# Rattus norvegicus Lamb2 – Laminin subunit beta-2 [P15800]

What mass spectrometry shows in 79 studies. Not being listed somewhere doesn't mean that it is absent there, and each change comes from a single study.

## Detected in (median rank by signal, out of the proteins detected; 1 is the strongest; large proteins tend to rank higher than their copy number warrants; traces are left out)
glomerulus  rank 51 of 6200 (1 study)
biotube graft  rank 49 of 1600 (1 study)
trigeminal ganglion  rank 140 of 4800 (1 study)
lung  rank 160 of 5100 (3 studies, 140 to 1300)
cardiomyocyte-neuron co-culture  rank 250 of 2500 (1 study)
lateral septum  rank 340 of 3800 (1 study)
right atrium  rank 460 of 5700 (1 study)
left atrium  rank 460 of 5600 (1 study)
neurointermediate lobe of pituitary  rank 540 of 7400 (2 studies, 240 to 830)
kidney tubules  rank 490 of 5900 (1 study)
right ventricle  rank 380 of 3200 (2 studies, 250 to 520)
colon  rank 320 of 1800 (1 study)
heart ventricle  rank 340 of 2100 (1 study)
cochlea  rank 340 of 2000 (1 study)
left ventricle  rank 580 of 5400 (1 study)
cerebrospinal fluid  rank 210 of 730 (2 studies, 180 to 240)
heart left ventricle  rank 460 of 3300 (5 studies, 140 to 1200)
medial amygdala  rank 540 of 4500 (1 study)
prostate  rank 530 of 3900 (1 study)
heart  rank 400 of 2100 (14 studies, middle half 270 to 460)
gastrocnemius muscle  rank 200 of 400 (1 study)
skeletal muscle  rank 530 of 2600 (2 studies, 420 to 640)
plantaris muscle  rank 350 of 1100 (1 study)
muscle  rank 400 of 1400 (1 study)
tibialis anterior muscle  rank 320 of 640 (1 study)
hippocampus  rank 940 of 5000 (6 studies, 360 to 3300)
kidney  rank 900 of 4000 (6 studies, 570 to 1500)
submandibular gland  rank 1000 of 4700 (1 study)
medial prefrontal cortex  rank 1000 of 4500 (1 study)
nucleus accumbens  rank 1200 of 5900 (2 studies, 1200 to 1300)
testis  rank 1000 of 3000 (4 studies, 910 to 1600)
cerebral cortex  rank 1300 of 3900 (1 study)
cerebellum molecular layer  rank 1500 of 5100 (1 study)
cerebellar white matter  rank 1500 of 4900 (1 study)
atrial cardiomyocytes  rank 1500 of 4400 (1 study)
cardiomyocytes  rank 1400 of 3500 (4 studies, 470 to 1900)
R28 cells  rank 1500 of 4200 (1 study)
spleen  rank 1300 of 2600 (1 study)
primitive heart tube  rank 2200 of 7100 (1 study)
brain  rank 1500 of 3100 (6 studies, 1200 to 2000)
bone marrow mesenchymal stromal cells  rank 2400 of 7300 (1 study)
spinal cord  rank 2200 of 6200 (3 studies, 1000 to 2900)
ovary  rank 1400 of 2400 (1 study)
frontal cortex  rank 2300 of 6700 (1 study)
RCS cells  rank 1800 of 3400 (1 study)
astrocytes  rank 2200 of 3700 (1 study)
heart primordium  rank 3300 of 7200 (1 study)
Sertoli cells  rank 2700 of 4400 (1 study)

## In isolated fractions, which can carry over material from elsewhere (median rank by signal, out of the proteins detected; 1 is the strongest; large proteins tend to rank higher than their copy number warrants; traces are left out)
NCI-H358 cells in decellularized lung scaffold, extracellular matrix extract (Homo sapiens with Rattus norvegicus)  rank 29 of 3000 (1 study)
adrenal cortex, extracellular matrix  rank 40 of 170 (1 study)
neonatal ventricular myocytes, culture medium  rank 180 of 620 (1 study)
cardiomyocytes, membranes and myofilaments  rank 410 of 1500 (1 study)
right ventricle, mitochondria  rank 580 of 2500 (1 study)
L6 myoblasts, membranes  rank 1600 of 6200 (1 study)

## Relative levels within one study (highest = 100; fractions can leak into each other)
lung 100, heart 46, kidney 21, skeletal muscle 19, down to liver 2
lung 100, skeletal muscle 44, kidney 28, testis 14
microvascular fragment spheroids 100, angiotumoroids 40

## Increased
heart tissue of rats; 15 days vs day of myocardial infarction, untreated: 1.8-fold (n=3)
membrane-enriched fraction of rat L6 myoblast cell line differentiated into myotubes; 7-day myotubes vs undifferentiated myoblasts: 1.6-fold (n=3)

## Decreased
angiotumoroids of primary rat breast tumor cells co-cultured with adipose-derived microvascular fragments in low-attachment culture vs spheroids of rat adipose-derived microvascular fragments grown in low-attachment culture; angiotumoroid (tumor cells plus microvascular fragments) vs microvascular fragment spheroid: 2.5-fold (n=4)
colon tissue of rats; TNBS-induced ulcerative colitis vs untreated control: 1.9-fold (n=3)
neonatal rat ventricular myocytes in culture; Tbx18 transduction vs GFP transduction: 1.3-fold (n=5)

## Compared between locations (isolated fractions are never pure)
decellularized extracellular matrix from adult Sprague-Dawley rat adrenal cortex; outer fraction vs inner fraction: 5.2-fold higher (n=6)
Rattus norvegicus; kidney vs lung: 4.3-fold lower (n=8, technical repeats)
Rattus norvegicus; kidney vs liver: quantified only in kidney (n=3)
Rattus norvegicus; tubules vs glomeruli, after ex vivo perifusion: 7.2-fold lower (n=3)
Rattus norvegicus; liver vs brain: 4.3-fold lower (n=8, technical repeats)
Rattus norvegicus; lung vs kidney: 3.3-fold higher (n=4)
Rattus norvegicus; skeletal muscle vs liver, both fresh frozen: 15-fold higher (n=4)
Rattus norvegicus; skeletal muscle vs heart: 2.1-fold lower (n=8, technical repeats)
Rattus norvegicus; leg muscle vs kidney: 1.7-fold higher (n=4)
Rattus norvegicus; testis vs liver, both fresh frozen: 5.9-fold higher (n=4)
Rattus norvegicus; testis vs kidney: 2-fold lower (n=4)